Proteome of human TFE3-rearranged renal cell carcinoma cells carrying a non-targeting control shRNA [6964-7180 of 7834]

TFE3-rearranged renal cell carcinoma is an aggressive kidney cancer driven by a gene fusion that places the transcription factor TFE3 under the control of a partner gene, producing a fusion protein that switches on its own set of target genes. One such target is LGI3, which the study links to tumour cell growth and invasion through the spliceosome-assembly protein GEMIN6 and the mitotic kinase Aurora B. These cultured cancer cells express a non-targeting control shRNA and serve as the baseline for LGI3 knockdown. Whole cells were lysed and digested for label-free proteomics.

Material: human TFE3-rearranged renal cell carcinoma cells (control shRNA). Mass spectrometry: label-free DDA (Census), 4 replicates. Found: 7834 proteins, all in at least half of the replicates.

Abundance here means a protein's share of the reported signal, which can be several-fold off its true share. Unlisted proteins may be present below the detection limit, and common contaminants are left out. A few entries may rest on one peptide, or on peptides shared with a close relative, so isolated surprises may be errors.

Rank	Gene	Accession	Description	Abundance (ppm)	Seen in
6964	TK2	O00142	Thymidine kinase 2, mitochondrial	3.4	4/4
6965	UBE2J2	Q8N2K1	Ubiquitin-conjugating enzyme E2 J2	3.4	2/4
6966	AIFM2	Q9BRQ8	Ferroptosis suppressor protein 1	3.4	3/4
6967	DDI1	Q8WTU0	Protein DDI1 homolog 1	3.4	4/4
6968	CEP192	Q8TEP8	Centrosomal protein of 192 kDa	3.4	4/4
6969	POGK	Q9P215	Pogo transposable element with KRAB domain	3.4	3/4
6970	SS18L2	Q9UHA2	SS18-like protein 2	3.4	3/4
6971	C4BPA	P04003	C4b-binding protein alpha chain	3.4	3/4
6972	ASTN2	O75129	Astrotactin-2	3.4	4/4
6973	LRCH3	Q96II8	DISP complex protein LRCH3	3.4	4/4
6974	KBTBD11	O94819	Kelch repeat and BTB domain-containing protein 11	3.4	4/4
6975	TSTD2	Q5T7W7	Thiosulfate sulfurtransferase/rhodanese-like domain-containing protein 2	3.4	4/4
6976	NHERF2	Q15599	Na(+)/H(+) exchange regulatory cofactor NHE-RF2	3.4	4/4
6977	SLC22A5	O76082	Organic cation/carnitine transporter 2	3.4	4/4
6978	MRPL35	Q9NZE8	Large ribosomal subunit protein bL35m	3.4	4/4
6979	PCGF1	Q9BSM1	Polycomb group RING finger protein 1	3.4	3/4
6980	CAV2	P51636	Caveolin-2	3.4	2/4
6981	ZFP42	Q96MM3	Zinc finger protein 42 homolog	3.4	3/4
6982	DPF1	Q92782	Zinc finger protein neuro-d4	3.4	4/4
6983	KLHL11	Q9NVR0	Kelch-like protein 11	3.4	3/4
6984	CLK4	Q9HAZ1	Dual specificity protein kinase CLK4	3.3	4/4
6985	TPRN	Q4KMQ1	Taperin	3.3	2/4
6986	MT1L	Q93083	Metallothionein-1L	3.3	4/4
6987	TPST1	O60507	Protein-tyrosine sulfotransferase 1	3.3	4/4
6988	ADCY8	P40145	Adenylate cyclase type 8	3.3	3/4
6989	MPDU1	O75352	Mannose-P-dolichol utilization defect 1 protein	3.3	4/4
6990	CCNY	Q8ND76	Cyclin-Y	3.3	4/4
6991	TGFBI	Q15582	Transforming growth factor-beta-induced protein ig-h3	3.3	4/4
6992	PTCD1	O75127	Pentatricopeptide repeat-containing protein 1, mitochondrial	3.3	4/4
6993	ZSCAN12	O43309	Zinc finger and SCAN domain-containing protein 12	3.3	4/4
6994	SMIM19	Q96E16	Small integral membrane protein 19	3.3	3/4
6995	CNKSR3	Q6P9H4	Connector enhancer of kinase suppressor of ras 3	3.3	4/4
6996	FAM241B	Q96D05	Protein FAM241B	3.3	3/4
6997	PHF1	O43189	PHD finger protein 1	3.3	4/4
6998	RAD51C	O43502	DNA repair protein RAD51 homolog 3	3.3	4/4
6999	MAZ	P56270	Myc-associated zinc finger protein	3.3	4/4
7000	PYGO2	Q9BRQ0	Pygopus homolog 2	3.3	4/4
7001	IL10RB	Q08334	Interleukin-10 receptor subunit beta	3.3	4/4
7002	IL15RA	Q13261	Interleukin-15 receptor subunit alpha	3.3	4/4
7003	UBE2C	O00762	Ubiquitin-conjugating enzyme E2 C	3.3	2/4
7004	GALT	P07902	Galactose-1-phosphate uridylyltransferase	3.3	4/4
7005	SLCO3A1	Q9UIG8	Solute carrier organic anion transporter family member 3A1	3.3	4/4
7006	HYI	Q5T013	Putative hydroxypyruvate isomerase	3.3	3/4
7007	GGT7	Q9UJ14	Glutathione hydrolase 7	3.3	3/4
7008	FRS2	Q8WU20	Fibroblast growth factor receptor substrate 2	3.3	3/4
7009	RBCK1	Q9BYM8	RanBP-type and C3HC4-type zinc finger-containing protein 1	3.3	3/4
7010	FAM117A	Q9C073	Protein FAM117A	3.2	4/4
7011	GABPA	Q06546	GA-binding protein alpha chain	3.2	2/4
7012	VNN1	O95497	Pantetheinase	3.2	4/4
7013	AFG2B	Q9BVQ7	ATPase family gene 2 protein homolog B	3.2	3/4
7014	TMEM50B	P56557	Transmembrane protein 50B	3.2	3/4
7015	IFT172	Q9UG01	Intraflagellar transport protein 172 homolog	3.2	3/4
7016	STAMBPL1	Q96FJ0	AMSH-like protease	3.2	3/4
7017	PPP2R2B	Q00005	Serine/threonine-protein phosphatase 2A 55 kDa regulatory subunit B beta isoform	3.2	3/4
7018	GGNBP2	Q9H3C7	Gametogenetin-binding protein 2	3.2	3/4
7019	MROH1	Q8NDA8	Maestro heat-like repeat-containing protein family member 1	3.2	3/4
7020	PWWP3A	Q2TAK8	PWWP domain-containing DNA repair factor 3A	3.2	4/4
7021	FAAP100	Q0VG06	Fanconi anemia core complex-associated protein 100	3.2	3/4
7022	ST7	Q9NRC1	Suppressor of tumorigenicity 7 protein	3.2	4/4
7023	INTS5	Q6P9B9	Integrator complex subunit 5	3.2	3/4
7024	ZNF532	Q9HCE3	Zinc finger protein 532	3.2	4/4
7025	UQCC5	Q8WVI0	Ubiquinol-cytochrome c reductase complex assembly factor 5	3.2	3/4
7026	MTMR14	Q8NCE2	Phosphatidylinositol-3,5-bisphosphate 3-phosphatase MTMR14	3.2	4/4
7027	TXNDC11	Q6PKC3	Thioredoxin domain-containing protein 11	3.2	4/4
7028	TECPR1	Q7Z6L1	Tectonin beta-propeller repeat-containing protein 1	3.2	3/4
7029	DHRS3	O75911	Short-chain dehydrogenase/reductase 3	3.2	2/4
7030	SEC14L1	Q92503	SEC14-like protein 1	3.1	4/4
7031	PEX26	Q7Z412	Peroxisome assembly protein 26	3.1	3/4
7032	PET117	Q6UWS5	Protein PET117 homolog, mitochondrial	3.1	2/4
7033	BCKDHB	P21953	2-oxoisovalerate dehydrogenase subunit beta, mitochondrial	3.1	4/4
7034	RLIG1	Q8N999	RNA ligase 1	3.1	4/4
7035	UQCR10	Q9UDW1	Cytochrome b-c1 complex subunit 9	3.1	2/4
7036	RIN1	Q13671	Ras and Rab interactor 1	3.1	3/4
7037	PCDHGA6	Q9Y5G7	Protocadherin gamma-A6	3.1	4/4
7038	ZDHHC3	Q9NYG2	Palmitoyltransferase ZDHHC3	3.1	2/4
7039	SLC2A6	Q9UGQ3	Solute carrier family 2, facilitated glucose transporter member 6	3.1	4/4
7040	TFPT	P0C1Z6	TCF3 fusion partner	3.1	4/4
7041	LYSMD2	Q8IV50	LysM and putative peptidoglycan-binding domain-containing protein 2	3.1	3/4
7042	COMMD6	Q7Z4G1	COMM domain-containing protein 6	3.1	3/4
7043	ARAP2	Q8WZ64	Arf-GAP with Rho-GAP domain, ANK repeat and PH domain-containing protein 2	3.1	4/4
7044	NDUFAF8	A1L188	NADH dehydrogenase [ubiquinone] 1 alpha subcomplex assembly factor 8	3.1	3/4
7045	AP2S1	P53680	AP-2 complex subunit sigma	3.1	4/4
7046	TTC39C	Q8N584	Tetratricopeptide repeat protein 39C	3.1	4/4
7047	DNLZ	Q5SXM8	DNL-type zinc finger protein	3.1	4/4
7048	CCNC	P24863	Cyclin-C	3.1	4/4
7049	TBC1D9	Q6ZT07	TBC1 domain family member 9	3.1	3/4
7050	DNAJC30	Q96LL9	DnaJ homolog subfamily C member 30, mitochondrial	3.1	3/4
7051	AURKAIP1	Q9NWT8	Small ribosomal subunit protein mS38	3.1	4/4
7052	SESN2	P58004	Sestrin-2	3.1	4/4
7053	TRAPPC2L	Q9UL33	Trafficking protein particle complex subunit 2-like protein	3.1	3/4
7054	ITPKA	P23677	Inositol-trisphosphate 3-kinase A	3	4/4
7055	MMS22L	Q6ZRQ5	Protein MMS22-like	3	4/4
7056	TBL1Y	Q9BQ87	F-box-like/WD repeat-containing protein TBL1Y	3	2/4
7057	ACSS2	Q9NR19	Acetyl-coenzyme A synthetase, cytoplasmic	3	4/4
7058	ZDHHC6	Q9H6R6	Palmitoyltransferase ZDHHC6	3	4/4
7059	NMRAL1	Q9HBL8	NmrA-like family domain-containing protein 1	3	4/4
7060	GLTP	Q9NZD2	Glycolipid transfer protein	3	3/4
7061	MEMO1	Q9Y316	Protein MEMO1	3	3/4
7062	LRMDA	Q9H2I8	Leucine-rich melanocyte differentiation-associated protein	3	2/4
7063	VMA21	Q3ZAQ7	Vacuolar ATPase assembly integral membrane protein VMA21	3	4/4
7064	GINM1	Q9NU53	Glycoprotein integral membrane protein 1	3	4/4
7065	ACYP1	P07311	Acylphosphatase-1	3	4/4
7066	DAXX	Q9UER7	Death domain-associated protein 6	3	3/4
7067	TEPSIN	Q96N21	AP-4 complex accessory subunit Tepsin	3	3/4
7068	LZIC	Q8WZA0	Protein LZIC	3	2/4
7069	GALK2	Q01415	N-acetylgalactosamine kinase	3	3/4
7070	STAP2	Q9UGK3	Signal-transducing adaptor protein 2	3	3/4
7071	ZNF574	Q6ZN55	Zinc finger protein 574	3	3/4
7072	DLG4	P78352	Disks large homolog 4	3	2/4
7073	SYDE1	Q6ZW31	Rho GTPase-activating protein SYDE1	3	4/4
7074	NUDT15	Q9NV35	Nucleotide triphosphate diphosphatase NUDT15	3	2/4
7075	USP46	P62068	Ubiquitin carboxyl-terminal hydrolase 46	3	4/4
7076	DGCR8	Q8WYQ5	Microprocessor complex subunit DGCR8	2.9	3/4
7077	AHR	P35869	Aryl hydrocarbon receptor	2.9	3/4
7078	RRAD	P55042	GTP-binding protein RAD	2.9	2/4
7079	DOLPP1	Q86YN1	Dolichyldiphosphatase 1	2.9	2/4
7080	PCDHGA4	Q9Y5G9	Protocadherin gamma-A4	2.9	4/4
7081	EEF2K	O00418	Eukaryotic elongation factor 2 kinase	2.9	3/4
7082	DNAJC12	Q9UKB3	DnaJ homolog subfamily C member 12	2.9	4/4
7083	PTRHD1	Q6GMV3	Putative peptidyl-tRNA hydrolase PTRHD1	2.9	4/4
7084	IL7	P13232	Interleukin-7	2.9	2/4
7085	R3HCC1L	Q7Z5L2	Coiled-coil domain-containing protein R3HCC1L	2.9	3/4
7086	AMDHD2	Q9Y303	N-acetylglucosamine-6-phosphate deacetylase	2.9	2/4
7087	POLR2J	P52435	DNA-directed RNA polymerase II subunit RPB11-a	2.9	2/4
7088	PAQR3	Q6TCH7	Progestin and adipoQ receptor family member 3	2.9	3/4
7089	FAM83B	Q5T0W9	Protein FAM83B	2.9	3/4
7090	CTDNEP1	O95476	CTD nuclear envelope phosphatase 1	2.9	2/4
7091	MSI1	O43347	RNA-binding protein Musashi homolog 1	2.9	3/4
7092	RNF138	Q8WVD3	E3 ubiquitin-protein ligase RNF138	2.9	4/4
7093	DHX32	Q7L7V1	Putative pre-mRNA-splicing factor ATP-dependent RNA helicase DHX32	2.9	3/4
7094	LRRC66	Q68CR7	Leucine-rich repeat-containing protein 66	2.9	4/4
7095	RXRA	P19793	Retinoic acid receptor RXR-alpha	2.9	3/4
7096	SLC66A2	Q8N2U9	Solute carrier family 66 member 2	2.8	3/4
7097	ZKSCAN1	P17029	Zinc finger protein with KRAB and SCAN domains 1	2.8	4/4
7098	SNRNP48	Q6IEG0	U11/U12 small nuclear ribonucleoprotein 48 kDa protein	2.8	3/4
7099	UNC119B	A6NIH7	Protein unc-119 homolog B	2.8	3/4
7100	DGKG	P49619	Diacylglycerol kinase gamma	2.8	4/4
7101	ASXL2	Q76L83	Putative Polycomb group protein ASXL2	2.8	3/4
7102	HOXA6	P31267	Homeobox protein Hox-A6	2.8	2/4
7103	HOXD9	P28356	Homeobox protein Hox-D9	2.8	2/4
7104	HOXC8	P31273	Homeobox protein Hox-C8	2.8	2/4
7105	UBE2Q1	Q7Z7E8	Ubiquitin-conjugating enzyme E2 Q1	2.8	3/4
7106	PAPOLG	Q9BWT3	Poly(A) polymerase gamma	2.8	4/4
7107	TWSG1	Q9GZX9	Twisted gastrulation protein homolog 1	2.8	3/4
7108	CSGALNACT2	Q8N6G5	Chondroitin sulfate N-acetylgalactosaminyltransferase 2	2.8	3/4
7109	ACSM3	Q53FZ2	Acyl-coenzyme A synthetase ACSM3, mitochondrial	2.8	3/4
7110	POLR3G	O15318	DNA-directed RNA polymerase III subunit RPC7	2.8	3/4
7111	ATP5IF1	Q9UII2	ATPase inhibitor, mitochondrial	2.8	3/4
7112	NLGN1	Q8N2Q7	Neuroligin-1	2.8	2/4
7113	MAPKAPK5	Q8IW41	MAP kinase-activated protein kinase 5	2.8	3/4
7114	GPRASP2	Q96D09	G-protein coupled receptor-associated sorting protein 2	2.8	4/4
7115	HBP1	O60381	HMG box-containing protein 1	2.8	3/4
7116	CHPT1	Q8WUD6	Cholinephosphotransferase 1	2.8	2/4
7117	WWP1	Q9H0M0	NEDD4-like E3 ubiquitin-protein ligase WWP1	2.8	3/4
7118	RFXAP	O00287	Regulatory factor X-associated protein	2.8	3/4
7119	ATF3	P18847	Cyclic AMP-dependent transcription factor ATF-3	2.8	4/4
7120	RNF168	Q8IYW5	E3 ubiquitin-protein ligase RNF168	2.8	2/4
7121	RPF1	Q9H9Y2	Ribosome production factor 1	2.8	3/4
7122	C1orf43	Q9BWL3	Protein C1orf43	2.8	4/4
7123	TGFA	P01135	Protransforming growth factor alpha	2.8	3/4
7124	ACD	Q96AP0	Adrenocortical dysplasia protein homolog	2.8	4/4
7125	HJURP	Q8NCD3	Holliday junction recognition protein	2.8	4/4
7126	CBFA2T2	O43439	Protein CBFA2T2	2.8	4/4
7127	CNOT7	Q9UIV1	CCR4-NOT transcription complex subunit 7	2.8	4/4
7128	S1PR2	O95136	Sphingosine 1-phosphate receptor 2	2.8	3/4
7129	CIBAR1	A1XBS5	CBY1-interacting BAR domain-containing protein 1	2.7	4/4
7130	PITPNM2	Q9BZ72	Membrane-associated phosphatidylinositol transfer protein 2	2.7	2/4
7131	ENTPD6	O75354	Ectonucleoside triphosphate diphosphohydrolase 6	2.7	4/4
7132	DDT	P30046	D-dopachrome decarboxylase	2.7	2/4
7133	TMT1A	Q9H8H3	Thiol S-methyltransferase TMT1A	2.7	3/4
7134	ASB9	Q96DX5	Ankyrin repeat and SOCS box protein 9	2.7	3/4
7135	FERRY3	Q9NQ89	Ferry endosomal RAB5 effector complex subunit 3	2.7	4/4
7136	COX11	Q9Y6N1	Cytochrome c oxidase assembly protein COX11, mitochondrial	2.7	4/4
7137	RCCD1	A6NED2	RCC1 domain-containing protein 1	2.7	4/4
7138	CENPP	Q6IPU0	Centromere protein P	2.7	4/4
7139	AP4E1	Q9UPM8	AP-4 complex subunit epsilon-1	2.7	3/4
7140	SMURF2	Q9HAU4	E3 ubiquitin-protein ligase SMURF2	2.7	4/4
7141	PCDHGB6	Q9Y5F9	Protocadherin gamma-B6	2.7	4/4
7142	ZNF511	Q8NB15	Zinc finger protein 511	2.7	3/4
7143	SLC43A1	O75387	Large neutral amino acids transporter small subunit 3	2.7	3/4
7144	SALL2	Q9Y467	Sal-like protein 2	2.7	2/4
7145	WDR45B	Q5MNZ6	WD repeat domain phosphoinositide-interacting protein 3	2.7	2/4
7146	RNF145	Q96MT1	RING finger protein 145	2.7	2/4
7147	LRRC20	Q8TCA0	Leucine-rich repeat-containing protein 20	2.7	4/4
7148	PPP1R3D	O95685	Protein phosphatase 1 regulatory subunit 3D	2.6	3/4
7149	SETD5	Q9C0A6	Histone-lysine N-methyltransferase SETD5	2.6	4/4
7150	PLXND1	Q9Y4D7	Plexin-D1	2.6	2/4
7151	GPR176	Q14439	G-protein coupled receptor 176	2.6	4/4
7152	FASTK	Q14296	Fas-activated serine/threonine kinase	2.6	3/4
7153	CYBC1	Q9BQA9	Cytochrome b-245 chaperone 1	2.6	3/4
7154	ROR1	Q01973	Inactive tyrosine-protein kinase transmembrane receptor ROR1	2.6	3/4
7155	PRKCI	P41743	Protein kinase C iota type	2.6	4/4
7156	CDC45	O75419	Cell division control protein 45 homolog	2.6	4/4
7157	PPM1F	P49593	Protein phosphatase 1F	2.6	3/4
7158	PCDHGA2	Q9Y5H1	Protocadherin gamma-A2	2.6	4/4
7159	MAF1	Q9H063	Repressor of RNA polymerase III transcription MAF1 homolog	2.6	3/4
7160	FNTB	P49356	Protein farnesyltransferase subunit beta	2.6	4/4
7161	SMCR8	Q8TEV9	Guanine nucleotide exchange protein SMCR8	2.6	2/4
7162	HNMT	P50135	Histamine N-methyltransferase	2.6	3/4
7163	MB21D2	Q8IYB1	Nucleotidyltransferase MB21D2	2.6	2/4
7164	COMMD3	Q9UBI1	COMM domain-containing protein 3	2.6	4/4
7165	TSPAN9	O75954	Tetraspanin-9	2.6	3/4
7166	CISD1	Q9NZ45	CDGSH iron-sulfur domain-containing protein 1	2.6	3/4
7167	TCF7L2	Q9NQB0	Transcription factor 7-like 2	2.6	3/4
7168	BOLA2	Q9H3K6	BolA-like protein 2	2.6	3/4
7169	PCDHGB1	Q9Y5G3	Protocadherin gamma-B1	2.6	4/4
7170	TSSC4	Q9Y5U2	U5 small nuclear ribonucleoprotein TSSC4	2.6	3/4
7171	SCAND1	P57086	SCAN domain-containing protein 1	2.6	3/4
7172	ZC3H10	Q96K80	Zinc finger CCCH domain-containing protein 10	2.6	4/4
7173	FTL	P02792	Ferritin light chain	2.6	2/4
7174	OIP5	O43482	Protein Mis18-beta	2.5	4/4
7175	ARVCF	O00192	Splicing regulator ARVCF	2.5	3/4
7176	CDH18	Q13634	Cadherin-18	2.5	3/4
7177	UMAD1	C9J7I0	UBAP1-MVB12-associated (UMA)-domain containing protein 1	2.5	2/4
7178	RAB27B	O00194	Ras-related protein Rab-27B	2.5	3/4
7179	SLC25A28	Q96A46	Mitoferrin-2	2.5	3/4
7180	UBFD1	O14562	Ubiquitin domain-containing protein UBFD1	2.5	3/4